# Sil1, Nucleotide exchange factor SIL1, Mus musculus

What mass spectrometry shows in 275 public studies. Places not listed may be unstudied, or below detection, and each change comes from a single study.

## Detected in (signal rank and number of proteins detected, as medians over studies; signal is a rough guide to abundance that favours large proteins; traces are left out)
tear fluid	no. 200 of 1300 (2 studies, 150 to 250)
mini-oocytes	no. 430 of 6000 (1 study)
lung fibroblasts	no. 600 of 7100 (1 study)
round spermatids	no. 700 of 6100 (2 studies, 380 to 1000)
immortalized macrophages	no. 670 of 4900 (1 study)
muscle stem cells	no. 940 of 6900 (1 study)
bone marrow-derived dendritic cells	no. 740 of 3200 (1 study)
intestinal epithelial cells	no. 1200 of 7300 (1 study)
prostate	no. 810 of 3100 (2 studies, 660 to 960)
spermatocytes	no. 1300 of 7000 (1 study)
late 1-cell embryo	no. 1100 of 5200 (2 studies, 610 to 1700)
orthotopic ovarian tumor	no. 490 of 930 (1 study)
late 2-cell embryo	no. 1200 of 5200 (2 studies, 670 to 1800)
full-grown oocytes	no. 960 of 3200 (2 studies, 530 to 1400)
pancreatic islets	no. 1400 of 7200 (4 studies, 1100 to 1800)
oocytes	no. 1100 of 3700 (3 studies, 840 to 3300)
activated T cells	no. 860 of 2300 (1 study)
MII oocytes	no. 1300 of 5200 (3 studies, 620 to 1500)
podocytes	no. 1700 of 7400 (1 study)
germinal vesicle oocytes	no. 1200 of 3800 (2 studies, 1100 to 1300)
testis	no. 1400 of 5200 (9 studies, middle half 1300 to 1500)
pancreas	no. 1700 of 7400 (2 studies, 1500 to 2000)
fetal liver HSPCs	no. 1300 of 3800 (1 study)
kidney tubules	no. 1700 of 6100 (2 studies, 790 to 2600)
lung adenocarcinoma cells	no. 1600 of 5500 (1 study)
pericytes	no. 1600 of 5000 (1 study)
lymph node fibroblastic reticular cells	no. 1200 of 2800 (1 study)
4-cell embryo	no. 1400 of 3600 (2 studies, 1100 to 1700)
2-cell embryo	no. 1000 of 1800 (2 studies, 1000 to 1100)
MIN6 cells	no. 1800 of 5600 (2 studies, 1600 to 2000)
saliva	no. 1300 of 2700 (1 study)
Th2 cells	no. 2100 of 7200 (2 studies, 1400 to 2800)
metaphase II oocytes	no. 1000 of 1600 (1 study)
spinal cord neural stem cells	no. 1900 of 5400 (1 study)
1-cell embryo	no. 1200 of 2000 (2 studies, 1000 to 1400)
hepatoma cells	no. 2500 of 8600 (1 study)
pancreatic epithelial cells	no. 2000 of 5400 (1 study)
peritoneal macrophages	no. 2300 of 6800 (1 study)
fibroblasts	no. 2500 of 7900 (1 study)
C2C12 cells	no. 2200 of 6100 (2 studies, 240 to 4200)
cerebrospinal fluid	no. 1400 of 2200 (3 studies, 1300 to 1800)
spermatogonia	no. 2500 of 7300 (1 study)
RAW264.7 cells	no. 1500 of 2800 (3 studies, 1100 to 2500)
B cells	no. 2500 of 7500 (1 study)
KP-1 cells	no. 1800 of 3600 (1 study)
oocytes and preimplantation embryos	no. 1500 of 2600 (1 study)
mIMCD-3 cells	no. 2100 of 5100 (2 studies, 1800 to 2400)
subcutaneous adipose tissue	no. 2400 of 6200 (2 studies, 1500 to 3300)
sperm	no. 2100 of 4600 (2 studies, 1600 to 2600)
T cells	no. 2700 of 7400 (1 study)
gonadal white adipocytes	no. 2800 of 7600 (1 study)
skin fibroblasts	no. 2400 of 5400 (1 study)
colon epithelial cells	no. 2700 of 6800 (3 studies, 2300 to 4000)
C2C12 myotubes	no. 2400 of 5400 (2 studies, 1900 to 3000)
blood progenitor cells	no. 3000 of 8300 (1 study)
cultured microglia	no. 2800 of 7000 (1 study)
brain endothelial cells	no. 2400 of 4900 (4 studies, 1900 to 2700)
ovary	no. 2800 of 6900 (2 studies, 2200 to 3400)
astrocytes	no. 2800 of 6800 (2 studies, 2100 to 3600)
bone marrow inflammatory monocytes	no. 2800 of 6700 (1 study)
cortex	no. 2800 of 6700 (1 study)
ML-1 cells	no. 3000 of 7100 (1 study)
KPK cells	no. 2100 of 3700 (1 study)
colon epithelium (Mus musculus with Citrobacter rodentium)	no. 2800 of 6300 (1 study)
Hepa 1-6 cells	no. 2400 of 4500 (1 study)
MEF cells	no. 2600 of 5100 (1 study)
γδT17 cells	no. 2800 of 6100 (1 study)
cytotoxic T cells	no. 2900 of 6600 (5 studies, 2700 to 3500)
spinal cord stem cell cultures	no. 3200 of 7700 (1 study)
GT1-7 cells	no. 2200 of 3700 (1 study)
visceral adipose tissue	no. 3500 of 8700 (1 study)
lens	no. 2100 of 3100 (2 studies, 2000 to 2200)
liver-recruited macrophages	no. 2600 of 4600 (1 study)
cardiomyocytes	no. 2900 of 5800 (2 studies)
hepatocytes	no. 3300 of 7100 (2 studies, 3200 to 3300)
embryo head	no. 3300 of 7400 (1 study)
NIH-3T3 cells	no. 2700 of 4900 (3 studies, 2500 to 3200)
splenic red pulp macrophages	no. 3100 of 6400 (1 study)
stomach	no. 3500 of 7700 (3 studies, 3400 to 4600)
primary myoblasts	no. 2800 of 5000 (2 studies, 2300 to 3400)
jejunum	no. 3500 of 7600 (2 studies, 3400 to 3600)
forebrain	no. 3500 of 7600 (1 study)
CD4+ T cells	no. 3300 of 6600 (4 studies, 2600 to 4700)
embryonic stem cells	no. 3100 of 6000 (6 studies, 1400 to 4800)
sublingual gland	no. 2500 of 3900 (1 study)
colon	no. 3700 of 8200 (4 studies, 1700 to 4300)
embryonic fibroblasts	no. 3300 of 6600 (16 studies, middle half 2700 to 4300)
quadriceps muscle	no. 2800 of 4700 (2 studies, 2100 to 3600)
proximal colon	no. 3200 of 5900 (1 study)
AML cells	no. 3100 of 5600 (1 study)
gonadal adipose tissue	no. 3300 of 6400 (1 study)
tenocytes	no. 3300 of 6200 (1 study)
CD8+ T cells	no. 3500 of 7100 (7 studies, 1300 to 4500)
epididymal white adipose tissue	no. 3300 of 6200 (3 studies, 2700 to 3600)
liver	no. 3200 of 5800 (42 studies, middle half 2700 to 3600)
hippocampus	no. 3500 of 6800 (3 studies, 2600 to 4600)
lung tumor	no. 3200 of 5500 (1 study)
BV-2 cells	no. 3600 of 7100 (2 studies, 2900 to 4200)
calvarial osteoblasts	no. 3000 of 4800 (1 study)
primary hepatocytes	no. 3000 of 4900 (2 studies, 2700 to 3300)
lymph node T cells	no. 3600 of 7000 (1 study)
IMG microglial cells	no. 4000 of 8300 (1 study)
CLU177 cells	no. 2800 of 4100 (1 study)
macrophages	no. 3300 of 5500 (2 studies, 2900 to 3700)
distal colon	no. 3400 of 6000 (1 study)
LM3 cells	no. 3400 of 5800 (1 study)
glomeruli	no. 4400 of 9700 (1 study)
large intestine	no. 3800 of 7300 (1 study)
pancreatic cancer cells	no. 3800 of 7100 (1 study)
thoracic aorta	no. 4100 of 7900 (1 study)
heart	no. 3700 of 6200 (4 studies, 3200 to 4100)
subcutaneous white adipose tissue	no. 3600 of 6100 (3 studies, 3500 to 4000)
bone marrow-derived macrophages	no. 3700 of 6300 (5 studies, 2900 to 4600)
kidney	no. 3900 of 6700 (7 studies, 3200 to 4400)
heart left ventricle	no. 3400 of 5100 (2 studies)
skeletal muscle	no. 3900 of 6500 (3 studies, 3100 to 4700)
lung	no. 4200 of 7700 (4 studies, 1200 to 4800)
MutuDC cells	no. 3900 of 6400 (1 study)
activated splenocytes	no. 3500 of 5000 (1 study)
bone marrow	no. 4300 of 7600 (2 studies, 4000 to 4500)
ileum	no. 3800 of 6100 (1 study)
intestinal organoids	no. 3600 of 5300 (2 studies, 3000 to 4200)
thymus	no. 4400 of 7900 (2 studies, 3800 to 4900)
iKras PDAC cells	no. 3500 of 5100 (1 study)
hematopoietic progenitor cells	no. 4000 of 6600 (1 study)
LLC cells	no. 3700 of 5500 (1 study)
mast cells	no. 4100 of 6600 (1 study)
brown adipose tissue	no. 3900 of 6100 (3 studies, 3400 to 4700)
Neuro-2a cells	no. 4300 of 7200 (2 studies, 4000 to 4600)
intestine	no. 4400 of 7800 (2 studies, 3500 to 5400)
neural stem cells	no. 4100 of 6500 (2 studies, 2800 to 5400)
anterior presomitic mesoderm	no. 4500 of 7500 (1 study)
spleen	no. 4700 of 8200 (6 studies, 4300 to 5700)
dorsal root ganglion	no. 4600 of 7900 (3 studies, 2900 to 4800)
J774A.1 cells	no. 4000 of 5900 (1 study)
spinal cord macrophages	no. 4800 of 8400 (1 study)
pluripotent stem cells	no. 4400 of 7000 (1 study)
microglia	no. 4400 of 6800 (4 studies, 3900 to 6300)
activated B cells	no. 4800 of 7800 (2 studies, 4500 to 5000)
B16-F10 cells	no. 4700 of 7400 (1 study)
striatum	no. 5100 of 8800 (1 study)
forearm bone	no. 4400 of 6400 (1 study)
adipose tissue	no. 4500 of 6500 (1 study)
sciatic nerve	no. 4800 of 7000 (3 studies, 4400 to 4800)
posterior presomitic mesoderm	no. 4900 of 7400 (1 study)
somites	no. 5000 of 7500 (1 study)
kidney glomerulus	no. 5600 of 8800 (1 study)
retina	no. 5300 of 7700 (1 study)
brain	no. 5500 of 7800 (3 studies, 4700 to 5700)
mammary xenograft tumor (Homo sapiens with Mus musculus)	no. 5600 of 8100 (1 study)
primary neurons	no. 6400 of 9200 (1 study)

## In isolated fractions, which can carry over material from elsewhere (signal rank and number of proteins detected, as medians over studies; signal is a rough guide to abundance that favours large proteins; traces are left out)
small intestinal epithelial cells, membranes	no. 680 of 6400 (1 study)
liver, mitochondria	no. 480 of 2700 (1 study)
8661 pancreatic cancer cells, culture medium	no. 470 of 2600 (1 study)
mesothelial cells, membranes	no. 760 of 6000 (1 study)
primary hepatocytes, culture medium	no. 670 of 2900 (1 study)
pancreatic cancer cells, culture medium	no. 720 of 2800 (1 study)
9091 pancreatic cancer cells, culture medium	no. 760 of 2700 (1 study)
bone marrow, membranes	no. 1800 of 8500 (1 study)

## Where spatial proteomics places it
endoplasmic reticulum and golgi apparatus	E14TG2a cells

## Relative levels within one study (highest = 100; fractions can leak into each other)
MII oocytes 100, late 1-cell embryo 92, late 2-cell embryo 87, 4-cell embryo 83, down to blastocyst 17
BV-2 cells 100, cultured microglia 98, microglia 14
liver 100, kidney 82, brain 34
fractions of 4T1 cells: motile vesicles 100, 2800 g pellet 28, blebbisomes 18, large extracellular vesicles 11, down to small extracellular vesicles 4

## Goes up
LPS + IL-4 stimulation vs naive — primary B cells from mouse lymph nodes, activated in culture — 16× (n=3)
activated vs naive — primary B cells from mouse lymph nodes — quantified only in Activated control (n=3)
LPS and IL-4 (24 h) vs naive — CD19+ B cells sorted from lymph nodes of adult C57BL/6 mice — 6.4× (n=3)
TLR9 ligand added vs none, in wild-type B cells stimulated with anti-IgM and anti-CD40 — splenic CD23+ B cells from mice, purified and stimulated in vitro — 1.6× (n=4)
TLR9 ligand added vs none, in Rock1 knockout B cells stimulated with anti-IgM and anti-CD40 — splenic CD23+ B cells from mice, purified and stimulated in vitro — 1.5× (n=4)
anti-CD40 + IL-4 (40 h) vs naive — B cells purified from lymph nodes of adult C57BL/6 mice — 8.7× (n=3)
anti-IgM (40 h) vs naive — B cells purified from lymph nodes of adult C57BL/6 mice — 7.4× (n=3)
anti-IgM + anti-CD40 (40 h) vs naive — B cells purified from lymph nodes of adult C57BL/6 mice — 9.1× (n=3)
anti-IgM + anti-CD40 + IL-4 (40 h) vs naive — B cells purified from lymph nodes of adult C57BL/6 mice — 14× (n=3)
anti-IgM + IL-4 (40 h) vs naive — B cells purified from lymph nodes of adult C57BL/6 mice — 10× (n=3)
leukemia with heterozygous mutant IL7R vs control pro/pre-B cells — sorted CD45-intermediate B220-intermediate IgM-negative pro- and pre-B cell precursors from bone marrow of mice — quantified only in IL7R het leukemia (n=3)
leukemia with homozygous mutant IL7R vs control pro/pre-B cells — sorted CD45-intermediate B220-intermediate IgM-negative pro- and pre-B cell precursors from bone marrow of mice — quantified only in IL7R hom leukemia (n=3)
CD3/CD28 stimulation for 48 h vs not stimulated, Foxk1 knockout — CD8+ T cells from wild-type mice — 1.8× (n=4)
wild-type C. rodentium-attached cells (6 dpi) vs uninfected — EpCAM+ colonic epithelial cells sorted from distal colon of C57BL/6 mice — 1.7× (n=3)
CRM12 C. rodentium-attached cells (6 dpi) vs uninfected — EpCAM+ colonic epithelial cells sorted from distal colon of C57BL/6 mice — 1.9× (n=3)
CYLD-deficient vs wild-type, day 4 of reprogramming — mouse embryonic fibroblasts and early iPSC colonies during reprogramming with Yamanaka factors — 1.6× (n=3)
dTAG-V1 (24 h) vs DMSO — ZFP143-FKBP knock-in E14 mouse embryonic stem cells — 3.1× (n=4)
wild-type Citrobacter rodentium infection vs uninfected — intestinal epithelial cells isolated from the colon of mice — 1.4× (n=2)
Slc33a1 knockout with empty vector vs Slc33a1 cDNA add-back — Slc33a1 knockout KPK mouse lung cancer cells — 1.7× (n=3)
IL-4 and IL-33 vs untreated — cultured primary mouse mast cells — 2.2× (n=4)
IgE, IL-4 and IL-33 vs untreated — cultured primary mouse mast cells — 2.8× (n=4)
APP NL-G-F knock-in vs wild type, 12 months old — CD11b-positive microglia isolated from cerebrum of mice — 2.2× (n=3)
zygotene vs leptotene spermatocytes — sorted male germ cells from mouse testis — 2.7× (n=3)

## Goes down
8-cell embryo vs 4-cell embryo — mouse oocytes and preimplantation embryos — 1.9× (n=3)
trametinib plus nintedanib (3 days) vs untreated — secreted proteins in concentrated culture supernatant of mouse 9091 pancreatic cancer cells — 69× (n=3)
trametinib plus nintedanib (7 days) vs untreated — secreted proteins in concentrated culture supernatant of mouse 9091 pancreatic cancer cells — 19× (n=3)
Elp3 knockout vs control, both DMSO — mouse EPP2 pancreatic cancer cells with doxycycline-induced Cas9 — 1.7× (n=5)
Ctu1 knockout vs control, both with 50 nM rapamycin — mouse EPP2 pancreatic cancer cells with doxycycline-induced Cas9 — 1.6× (n=5)
Elp3 knockout vs control, both with 50 nM rapamycin — mouse EPP2 pancreatic cancer cells with doxycycline-induced Cas9 — 1.7× (n=5)
48 h vs 0 h — mouse embryonic stem cell-derived gastruloids — 2.2× (n=3)
72 h vs 0 h — mouse embryonic stem cell-derived gastruloids — 1.9× (n=3)
120 h vs 0 h — mouse embryonic stem cell-derived gastruloids — 1.7× (n=3)
medium from Atg7 knockout adipocytes vs medium from wild type adipocytes, both on high-fat diet — medium conditioned for 24 h by gonadal white adipose tissue adipocytes from high-fat-diet-fed mice — 2.8× (n=4)
LPS (6 h) vs untreated — immortalized mouse macrophages (wild type) — 1.6× (n=3)
LPS (6 h) vs untreated, in MARCKS knockout cells — immortalized mouse macrophages with CRISPR MARCKS knockout — 1.9× (n=3)
LPS (24 h) vs untreated, in MARCKS knockout cells — immortalized mouse macrophages with CRISPR MARCKS knockout — 1.6× (n=3)
4 weeks vs 1 week of age — kidney of C57BL/6J mice — 1.7× (n=10)
32 °C vs 37 °C, both in 350 mOsm/l medium — quiescent primary lung fibroblasts from mice, grown to confluence in culture — 2.2× (n=2)
Ndufs4 knockout vs non-targeting control — allograft tumors of mouse melanoma cells grown in C57BL/6 mice — 1.4× (n=4)
lean-mouse adipocyte EVs (SEC) vs vehicle — SILAC heavy-labelled mouse MIN6 insulinoma cells — 1.6× (n=4)
postnatal day 21 vs day 15 — oocytes isolated from mouse ovaries — 2.3× (n=6)
BB94 vs DMSO — conditioned medium of cultured pancreatic cancer cells derived from KPCP mouse tumors — 2.3× (n=3)
14-week-old vs 4-week-old females — paw skin (dermis and epidermis) of C57BL/6J mice — 1.7× (n=4)
female vs male, in young mice — tear fluid of C57BL/6 mice — 2.2× (n=9)

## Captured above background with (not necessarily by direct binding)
biotin added vs no biotin, after yeast cell uptake — streptavidin pull-downs from mouse MuTuDC dendritic cells expressing TurboID-IRAP — quantified only in with biotin (n=4)

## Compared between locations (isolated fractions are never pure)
MoVes vs small EVs — extracellular vesicles from mouse 4T1 breast cancer cells — 26× higher (n=3)
MoVes vs large EVs — extracellular vesicles from mouse 4T1 breast cancer cells — 7.7× higher (n=3)
isolated brain endothelial cells vs full brain tissue — Mus musculus — 3.2× higher (n=4)
kidney vs brain — Mus musculus — 2.3× higher (n=2)
liver vs brain — Mus musculus — 2.9× higher (n=2)

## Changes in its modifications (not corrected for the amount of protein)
T78 O-GalNAc glycosylation (Q9EPK6): Galnt3 knockout vs wild type — submandibular gland of six-month-old female mice — 1.6× lower (n=2)
T78 O-GalNAc glycosylation (Q9EPK6): Galnt3 knockout vs wild type — submandibular gland of six-month-old male mice — 2× lower (n=2)